Uracil-5-carboxylic acid

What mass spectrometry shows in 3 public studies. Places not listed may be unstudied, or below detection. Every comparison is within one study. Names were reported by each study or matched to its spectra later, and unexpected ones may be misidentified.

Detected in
- L1 larva (Caenorhabditis elegans); 1 study
- keratinocytes (Homo sapiens); 1 study
- blood (Homo sapiens); 1 study
- blood plasma (Homo sapiens); 1 study